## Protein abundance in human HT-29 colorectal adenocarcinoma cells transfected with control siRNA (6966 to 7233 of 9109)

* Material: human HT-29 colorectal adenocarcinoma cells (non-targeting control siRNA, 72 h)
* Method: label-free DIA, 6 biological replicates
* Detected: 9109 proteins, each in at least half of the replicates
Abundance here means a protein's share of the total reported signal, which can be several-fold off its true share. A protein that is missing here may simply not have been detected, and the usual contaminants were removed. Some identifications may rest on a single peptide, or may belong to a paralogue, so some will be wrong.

Rank	Gene name	Protein name	Abundance (ppm)	Detected in
6966	MAP3K6	Mitogen-activated protein kinase kinase kinase 6	8.5	6/6
6967	RHBDD1	Rhomboid-related protein 4	8.5	6/6
6968	TTPAL	Alpha-tocopherol transfer protein-like	8.4	6/6
6969	ANAPC15	Anaphase-promoting complex subunit 15	8.4	6/6
6970	PLEKHH1	Pleckstrin homology domain-containing family H member 1	8.4	6/6
6971	HDAC8	Histone deacetylase 8	8.4	6/6
6972	MON1B	Vacuolar fusion protein MON1 homolog B	8.4	6/6
6973	CEP85	Centrosomal protein of 85 kDa	8.4	6/6
6974	DENND4A	C-myc promoter-binding protein	8.4	6/6
6975	TMCO4	Transmembrane and coiled-coil domain-containing protein 4	8.4	6/6
6976	MTRR	Methionine synthase reductase	8.4	6/6
6977	NHS	Actin remodeling regulator NHS	8.4	6/6
6978	LNX2	Ligand of Numb protein X 2	8.4	6/6
6979	MGAM2	Probable maltase-glucoamylase 2	8.4	6/6
6980	AMZ2	Archaemetzincin-2	8.4	6/6
6981	CPEB2	Cytoplasmic polyadenylation element-binding protein 2	8.4	6/6
6982	SIRT1	NAD-dependent protein deacetylase sirtuin-1	8.4	6/6
6983	ARK2N	Protein ARK2N	8.4	6/6
6984	CPNE7	Copine-7	8.4	6/6
6985	OSGEPL1	tRNA N6-adenosine threonylcarbamoyltransferase, mitochondrial	8.4	6/6
6986	AXIN1	Axin-1	8.4	6/6
6987	KAT8	Histone acetyltransferase KAT8	8.4	6/6
6988	KCNK5	Potassium channel subfamily K member 5	8.4	6/6
6989	MTUS1	Microtubule-associated tumor suppressor 1	8.4	6/6
6990	SLC43A1	Large neutral amino acids transporter small subunit 3	8.4	6/6
6991	PDK2	[Pyruvate dehydrogenase (acetyl-transferring)] kinase isozyme 2, mitochondrial	8.4	6/6
6992	ESCO2	N-acetyltransferase ESCO2	8.3	6/6
6993	GABPB1	GA-binding protein subunit beta-1	8.3	6/6
6994	MFSD8	Major facilitator superfamily domain-containing protein 8	8.3	6/6
6995	SSBP3	Single-stranded DNA-binding protein 3	8.3	6/6
6996	PUS10	tRNA pseudouridine synthase Pus10	8.3	6/6
6997	GBP1	Guanylate-binding protein 1	8.3	6/6
6998	ADIRF	Adipogenesis regulatory factor	8.3	6/6
6999	TMUB2	Transmembrane and ubiquitin-like domain-containing protein 2	8.3	6/6
7000	MYSM1	Deubiquitinase MYSM1	8.3	6/6
7001	BRWD1	Bromodomain and WD repeat-containing protein 1	8.3	6/6
7002	PRMT6	Protein arginine N-methyltransferase 6	8.3	6/6
7003	FOXO1	Forkhead box protein O1	8.3	6/6
7004	FLRT3	Leucine-rich repeat transmembrane protein FLRT3	8.3	6/6
7005	ZNHIT3	Zinc finger HIT domain-containing protein 3	8.3	6/6
7006	BEND3	BEN domain-containing protein 3	8.3	6/6
7007	WWOX	WW domain-containing oxidoreductase	8.3	6/6
7008	SPRY1	Protein sprouty homolog 1	8.3	6/6
7009	MTMR3	Phosphatidylinositol-3,5-bisphosphate 3-phosphatase MTMR3	8.2	6/6
7010	ELF2	ETS-related transcription factor Elf-2	8.2	6/6
7011	ABHD6	Monoacylglycerol lipase ABHD6	8.2	6/6
7012	CFTR	Cystic fibrosis transmembrane conductance regulator	8.2	6/6
7013	XPA	DNA repair protein complementing XP-A cells	8.2	6/6
7014	USP25	Ubiquitin carboxyl-terminal hydrolase 25	8.2	6/6
7015	ZC3H12A	Endoribonuclease ZC3H12A	8.2	6/6
7016	ADGRG6	Adhesion G-protein coupled receptor G6	8.2	6/6
7017	ZCRB1	Zinc finger CCHC-type and RNA-binding motif-containing protein 1	8.2	6/6
7018	NAB2	NGFI-A-binding protein 2	8.2	6/6
7019	CDC20	Cell division cycle protein 20 homolog	8.2	6/6
7020	ARHGEF35	Rho guanine nucleotide exchange factor 35	8.2	6/6
7021	PAAT	ATPase PAAT	8.2	6/6
7022	SPRED1	Sprouty-related, EVH1 domain-containing protein 1	8.2	6/6
7023	CENPQ	Centromere protein Q	8.2	6/6
7024	SLC39A14	Metal cation symporter ZIP14	8.2	6/6
7025	TRPS1	Zinc finger transcription factor Trps1	8.2	6/6
7026	SNX14	Sorting nexin-14	8.1	6/6
7027	FBH1	F-box DNA helicase 1	8.1	6/6
7028	FAM174B	Membrane protein FAM174B	8.1	6/6
7029	BCORL1	BCL-6 corepressor-like protein 1	8.1	6/6
7030	UNC13B	Protein unc-13 homolog B	8.1	6/6
7031	EFNA5	Ephrin-A5	8.1	6/6
7032	HELB	DNA helicase B	8.1	6/6
7033	MPLKIP	M-phase-specific PLK1-interacting protein	8.1	6/6
7034	ZNF561	Zinc finger protein 561	8.1	6/6
7035	GPATCH4	G patch domain-containing protein 4	8.1	6/6
7036	FRK	Tyrosine-protein kinase FRK	8.1	6/6
7037	SNX16	Sorting nexin-16	8.1	6/6
7038	FOXQ1	Forkhead box protein Q1	8.1	6/6
7039	ITPRIP	Inositol 1,4,5-trisphosphate receptor-interacting protein	8.1	6/6
7040	FBXO11	F-box only protein 11	8.1	6/6
7041	EYA3	Protein phosphatase EYA3	8.1	6/6
7042	TTC22	Tetratricopeptide repeat protein 22	8.1	6/6
7043	MYC	Myc proto-oncogene protein	8.1	6/6
7044	PHAF1	Phagosome assembly factor 1	8	6/6
7045	TMCO6	Transmembrane and coiled-coil domain-containing protein 6	8	6/6
7046	FFAR4	Free fatty acid receptor 4	8	6/6
7047	LIPG	Endothelial lipase	8	6/6
7048	PCNX3	Pecanex-like protein 3	8	6/6
7049	DAB2	Disabled homolog 2	8	6/6
7050	ESPL1	Separin	8	6/6
7051	BMPR2	Bone morphogenetic protein receptor type-2	8	6/6
7052	RNF41	E3 ubiquitin-protein ligase NRDP1	8	6/6
7053	MIGA2	Mitoguardin 2	8	6/6
7054	ATXN1	Ataxin-1	8	6/6
7055	ANKRD16	Ankyrin repeat domain-containing protein 16	8	6/6
7056	GATA2	Endothelial transcription factor GATA-2	8	6/6
7057	NXT1	NTF2-related export protein 1	8	6/6
7058	MLLT11	Protein AF1q	8	6/6
7059	CDCA7	Cell division cycle-associated protein 7	8	6/6
7060	ARMCX5	Armadillo repeat-containing X-linked protein 5	8	6/6
7061	USB1	U6 snRNA phosphodiesterase 1	8	6/6
7062	AP4E1	AP-4 complex subunit epsilon-1	8	6/6
7063	CRCP	DNA-directed RNA polymerase III subunit RPC9	8	6/6
7064	PHLDB3	Pleckstrin homology-like domain family B member 3	8	6/6
7065	SECISBP2L	Selenocysteine insertion sequence-binding protein 2-like	8	6/6
7066	GJB1	Gap junction beta-1 protein	7.9	6/6
7067	UGCG	Ceramide glucosyltransferase	7.9	6/6
7068	P2RX4	P2X purinoceptor 4	7.9	6/6
7069	RNF126	E3 ubiquitin-protein ligase RNF126	7.9	6/6
7070	RASSF3	Ras association domain-containing protein 3	7.9	6/6
7071	CAPN15	Calpain-15	7.9	6/6
7072	MTF2	Metal-response element-binding transcription factor 2	7.9	6/6
7073	NAA38	N-alpha-acetyltransferase 38, NatC auxiliary subunit	7.9	6/6
7074	GCH1	GTP cyclohydrolase 1	7.9	5/6
7075	ENGASE	Cytosolic endo-beta-N-acetylglucosaminidase	7.9	6/6
7076	FBRS	Probable fibrosin-1	7.9	6/6
7077	RNF5	E3 ubiquitin-protein ligase RNF5	7.9	6/6
7078	GNA12	Guanine nucleotide-binding protein subunit alpha-12	7.9	6/6
7079	FASTKD1	FAST kinase domain-containing protein 1, mitochondrial	7.9	6/6
7080	UBASH3B	Ubiquitin-associated and SH3 domain-containing protein B	7.9	6/6
7081	ZNF330	Zinc finger protein 330	7.9	6/6
7082	NEK1	Serine/threonine-protein kinase Nek1	7.9	6/6
7083	PLSCR4	Phospholipid scramblase 4	7.9	6/6
7084	CDH17	Cadherin-17	7.9	6/6
7085	RNF7	RING-box protein 2	7.9	6/6
7086	CDYL2	Chromodomain Y-like protein 2	7.9	6/6
7087	GON4L	GON-4-like protein	7.9	6/6
7088	TNIP2	TNFAIP3-interacting protein 2	7.9	6/6
7089	TTF1	Transcription termination factor 1	7.9	6/6
7090	METTL21A	Protein N-lysine methyltransferase METTL21A	7.9	6/6
7091	KRTCAP3	Keratinocyte-associated protein 3	7.9	6/6
7092	MMACHC	Cyanocobalamin reductase / alkylcobalamin dealkylase	7.9	6/6
7093	BTN2A1	Butyrophilin subfamily 2 member A1	7.9	6/6
7094	CTDSPL	CTD small phosphatase-like protein	7.9	6/6
7095	FOXA3	Hepatocyte nuclear factor 3-gamma	7.9	6/6
7096	EDEM2	ER degradation-enhancing alpha-mannosidase-like protein 2	7.8	6/6
7097	DENND4B	DENN domain-containing protein 4B	7.8	6/6
7098	PRMT9	Protein arginine N-methyltransferase 9	7.8	6/6
7099	HAUS2	HAUS augmin-like complex subunit 2	7.8	6/6
7100	CTSV	Cathepsin L2	7.8	6/6
7101	SPRYD3	SPRY domain-containing protein 3	7.8	6/6
7102	FRAS1	Extracellular matrix organizing protein FRAS1	7.8	6/6
7103	ERCC6	DNA excision repair protein ERCC-6	7.8	6/6
7104	FOXA2	Hepatocyte nuclear factor 3-beta	7.8	6/6
7105	CCDC117	Coiled-coil domain-containing protein 117	7.8	6/6
7106	CNPY4	Protein canopy homolog 4	7.8	6/6
7107	POMK	Protein O-mannose kinase	7.8	6/6
7108	PLTP	Phospholipid transfer protein	7.8	6/6
7109	BLOC1S6	Biogenesis of lysosome-related organelles complex 1 subunit 6	7.8	6/6
7110	DUSP11	RNA/RNP complex-1-interacting phosphatase	7.8	6/6
7111	ABL1	Tyrosine-protein kinase ABL1	7.8	6/6
7112	RBP1	Retinol-binding protein 1	7.7	6/6
7113	C1orf174	UPF0688 protein C1orf174	7.7	6/6
7114	ABHD2	Monoacylglycerol lipase ABHD2	7.7	6/6
7115	RAD51C	DNA repair protein RAD51 homolog 3	7.7	6/6
7116	CEP350	Centrosome-associated protein 350	7.7	6/6
7117	MLXIP	MLX-interacting protein	7.7	6/6
7118	MYO9A	Unconventional myosin-IXa	7.7	6/6
7119	SESN1	Sestrin-1	7.7	6/6
7120	TRIT1	tRNA dimethylallyltransferase	7.7	6/6
7121	SVBP	Small vasohibin-binding protein	7.7	6/6
7122	R3HDM1	R3H domain-containing protein 1	7.7	6/6
7123	CCDC85C	Coiled-coil domain-containing protein 85C	7.7	6/6
7124	SP3	Transcription factor Sp3	7.7	6/6
7125	USP54	Ubiquitin carboxyl-terminal hydrolase 54	7.7	6/6
7126	PLEKHB1	Pleckstrin homology domain-containing family B member 1	7.7	6/6
7127	KAT5	Histone acetyltransferase KAT5	7.7	6/6
7128	KATNBL1	KATNB1-like protein 1	7.6	6/6
7129	WDR83	WD repeat domain-containing protein 83	7.6	6/6
7130	ZNF33B	Zinc finger protein 33B	7.6	4/6
7131	TTC5	Tetratricopeptide repeat protein 5	7.6	6/6
7132	HNF1A	Hepatocyte nuclear factor 1-alpha	7.6	6/6
7133	MUL1	Mitochondrial ubiquitin ligase activator of NFKB 1	7.6	6/6
7134	IL13RA1	Interleukin-13 receptor subunit alpha-1	7.6	6/6
7135	TEX2	Testis-expressed protein 2	7.6	6/6
7136	ACD	Adrenocortical dysplasia protein homolog	7.6	6/6
7137	BUB1	Mitotic checkpoint serine/threonine-protein kinase BUB1	7.6	6/6
7138	SCO2	Protein SCO2 homolog, mitochondrial	7.6	6/6
7139	GLCCI1	Glucocorticoid-induced transcript 1 protein	7.6	6/6
7140	KAT14	Cysteine-rich protein 2-binding protein	7.6	6/6
7141	MINDY2	Ubiquitin carboxyl-terminal hydrolase MINDY-2	7.6	6/6
7142	RSPRY1	RING finger and SPRY domain-containing protein 1	7.6	6/6
7143	PRDM2	PR domain zinc finger protein 2	7.6	6/6
7144	MNX1	Motor neuron and pancreas homeobox protein 1	7.6	6/6
7145	ZMAT5	Zinc finger matrin-type protein 5	7.6	6/6
7146	CCDC14	Coiled-coil domain-containing protein 14	7.6	6/6
7147	TM2D3	TM2 domain-containing protein 3	7.6	6/6
7148	MTRES1	Mitochondrial transcription rescue factor 1	7.6	6/6
7149	SPATA33	Spermatogenesis-associated protein 33	7.6	6/6
7150	CDK17	Cyclin-dependent kinase 17	7.6	6/6
7151	BRCA1	Breast cancer type 1 susceptibility protein	7.6	6/6
7152	DDC	Aromatic-L-amino-acid decarboxylase	7.6	6/6
7153	ZNF526	Zinc finger protein 526	7.5	6/6
7154	NSL1	Kinetochore-associated protein NSL1 homolog	7.5	6/6
7155	CLDN1	Claudin-1	7.5	6/6
7156	LMBRD2	G-protein coupled receptor-associated protein LMBRD2	7.5	6/6
7157	GRPEL2	GrpE protein homolog 2, mitochondrial	7.5	6/6
7158	HSP90AA4P	Putative heat shock protein HSP 90-alpha A4	7.5	6/6
7159	USP13	Ubiquitin carboxyl-terminal hydrolase 13	7.5	6/6
7160	ZNF407	Zinc finger protein 407	7.5	4/6
7161	MTFR1	Mitochondrial fission regulator 1	7.5	6/6
7162	ING4	Inhibitor of growth protein 4	7.5	6/6
7163	CYB561D2	Transmembrane reductase CYB561D2	7.5	6/6
7164	TSTD2	Thiosulfate sulfurtransferase/rhodanese-like domain-containing protein 2	7.5	6/6
7165	MRTFA	Myocardin-related transcription factor A	7.5	6/6
7166	SLC45A4	Solute carrier family 45 member 4	7.5	6/6
7167	CLK2	Dual specificity protein kinase CLK2	7.5	6/6
7168	STK17B	Serine/threonine-protein kinase 17B	7.5	6/6
7169	KLHL36	Kelch-like protein 36	7.5	6/6
7170	SEPTIN6	Septin-6	7.5	6/6
7171	BANP	Protein BANP	7.5	6/6
7172	DENND5B	DENN domain-containing protein 5B	7.5	6/6
7173	TRNP1	TMF-regulated nuclear protein 1	7.5	6/6
7174	ZBTB40	Zinc finger and BTB domain-containing protein 40	7.5	6/6
7175	KLHL22	Kelch-like protein 22	7.5	6/6
7176	TMEM35B	Transmembrane protein 35B	7.5	6/6
7177	HCAR1	Hydroxycarboxylic acid receptor 1	7.5	6/6
7178	STEAP4	Metalloreductase STEAP4	7.5	6/6
7179	PUSL1	tRNA pseudouridine synthase-like 1	7.5	6/6
7180	OTUD5	OTU domain-containing protein 5	7.4	6/6
7181	SLC52A3	Solute carrier family 52, riboflavin transporter, member 3	7.4	6/6
7182	PLCB4	1-phosphatidylinositol 4,5-bisphosphate phosphodiesterase beta-4	7.4	6/6
7183	SLC29A3	Equilibrative nucleoside transporter 3	7.4	6/6
7184	TTC19	Tetratricopeptide repeat protein 19, mitochondrial	7.4	6/6
7185	HMGA2	High mobility group protein HMGI-C	7.4	6/6
7186	RAD17	Cell cycle checkpoint protein RAD17	7.4	6/6
7187	HFE	Hereditary hemochromatosis protein	7.4	6/6
7188	TMEM44	Transmembrane protein 44	7.4	6/6
7189	SERGEF	Secretion-regulating guanine nucleotide exchange factor	7.4	6/6
7190	PARP16	Protein mono-ADP-ribosyltransferase PARP16	7.4	6/6
7191	THUMPD2	U6 snRNA (guanine-N(2))-methyltransferase THUMPD2	7.4	6/6
7192	TMC7	Transmembrane channel-like protein 7	7.4	6/6
7193	PPP1R16A	Protein phosphatase 1 regulatory subunit 16A	7.4	6/6
7194	NIPA1	Magnesium transporter NIPA1	7.4	6/6
7195	LGR4	Leucine-rich repeat-containing G-protein coupled receptor 4	7.4	6/6
7196	CERS5	Ceramide synthase 5	7.4	6/6
7197	MYBL1	Myb-related protein A	7.4	6/6
7198	SPEG	Striated muscle preferentially expressed protein kinase	7.4	3/6
7199	TCN2	Transcobalamin-2	7.3	6/6
7200	MB21D2	Nucleotidyltransferase MB21D2	7.3	6/6
7201	ANK1	Ankyrin-1	7.3	6/6
7202	PINX1	PIN2/TERF1-interacting telomerase inhibitor 1	7.3	6/6
7203	RAD54B	DNA repair and recombination protein RAD54B	7.3	6/6
7204	SDHAF4	Succinate dehydrogenase assembly factor 4, mitochondrial	7.3	6/6
7205	MYNN	Myoneurin	7.3	5/6
7206	RCAN3	Calcipressin-3	7.3	6/6
7207	CLIC5	Chloride intracellular channel protein 5	7.3	6/6
7208	APEX2	DNA-(apurinic or apyrimidinic site) endonuclease 2	7.3	6/6
7209	CLU	Clusterin	7.3	6/6
7210	ARHGEF38	Rho guanine nucleotide exchange factor 38	7.3	6/6
7211	TXNL4B	Thioredoxin-like protein 4B	7.3	6/6
7212	ANKRD13A	Ankyrin repeat domain-containing protein 13A	7.3	6/6
7213	NEK6	Serine/threonine-protein kinase Nek6	7.3	6/6
7214	AIRIM	AFG2-interacting ribosome maturation factor	7.3	6/6
7215	PLD1	Phospholipase D1	7.3	6/6
7216	TTMP	TPA-induced transmembrane protein	7.3	6/6
7217	RASA2	Ras GTPase-activating protein 2	7.3	6/6
7218	DCUN1D4	DCN1-like protein 4	7.3	6/6
7219	ATP13A2	Polyamine-transporting ATPase 13A2	7.2	6/6
7220	PRMT7	Protein arginine N-methyltransferase 7	7.2	6/6
7221	GINM1	Glycoprotein integral membrane protein 1	7.2	6/6
7222	FCHSD1	F-BAR and double SH3 domains protein 1	7.2	6/6
7223	MEX3D	RNA-binding protein MEX3D	7.2	6/6
7224	SLC38A7	Sodium-coupled neutral amino acid transporter 7	7.2	6/6
7225	MOCOS	Molybdenum cofactor sulfurase	7.2	6/6
7226	C2CD2	C2 domain-containing protein 2	7.2	6/6
7227	OSTM1	Osteopetrosis-associated transmembrane protein 1	7.2	5/6
7228	SLC35B3	Adenosine 3'-phospho 5'-phosphosulfate transporter 2	7.2	6/6
7229	ING3	Inhibitor of growth protein 3	7.2	6/6
7230	TEDC1	Tubulin epsilon and delta complex protein 1	7.2	6/6
7231	LRIF1	Ligand-dependent nuclear receptor-interacting factor 1	7.2	6/6
7232	DCDC2	Doublecortin domain-containing protein 2	7.2	6/6
7233	USP18	Ubl carboxyl-terminal hydrolase 18	7.2	6/6